Rattus norvegicus Gls2 – Glutaminase liver isoform, mitochondrial

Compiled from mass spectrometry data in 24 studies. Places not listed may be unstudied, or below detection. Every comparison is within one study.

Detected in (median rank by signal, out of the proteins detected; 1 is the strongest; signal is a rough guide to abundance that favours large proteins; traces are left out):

• liver [#610 of 3000 (14 studies, middle half 520 to 1000)]
• primary hepatocytes [#1100 of 2200 (1 study)]
• brain [#1900 of 2800 (3 studies, 1700 to 3300)]
• medial amygdala [#2400 of 4500 (1 study)]
• left atrium [#2900 of 5600 (1 study)]
• spinal cord [#3100 of 6200 (3 studies, 2600 to 3200)]
• frontal cortex [#3400 of 6700 (1 study)]
• kidney [#3200 of 5100 (1 study)]
• left ventricle [#3500 of 5400 (1 study)]
• INS-1E cells [#6500 of 10000 (1 study)]

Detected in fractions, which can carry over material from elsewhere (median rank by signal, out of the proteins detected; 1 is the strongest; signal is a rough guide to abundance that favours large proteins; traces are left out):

• INS-1E cells, membranes [#430 of 9300 (1 study)]
• INS-1E cells, nucleus [#2000 of 9300 (1 study)]

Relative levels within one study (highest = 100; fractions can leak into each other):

• kidney 100, lung 25, skeletal muscle 15, testis 15
• fractions of INS-1E cells: membranes 100, nucleus 24, whole 2, cytoplasm 1

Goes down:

• high-dose disulfiram vs control diet — liver of adult male Sprague-Dawley rats fed a standard diet — 1.7x (n=8)
• pregnancy (day 18 of gestation) vs non-pregnant — liver of adult female Wistar rats — 1.7x (n=7)

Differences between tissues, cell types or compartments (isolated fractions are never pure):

• brain vs liver — Rattus norvegicus — 2.5x lower (n=3)
• membrane fraction vs total lysate — Rattus norvegicus INS-1E cells — 36x higher (n=3)
• kidney vs liver — Rattus norvegicus — 5.2x lower (n=3)
• liver vs brain — Rattus norvegicus — 4.3x higher (n=8, technical repeats)
• lung vs kidney — Rattus norvegicus — 4.3x lower (n=4)
• leg muscle vs kidney — Rattus norvegicus — 6.1x lower (n=4)
• testis vs kidney — Rattus norvegicus — 6.6x lower (n=4)
• testis vs liver — Rattus norvegicus — quantified only in liver (n=3)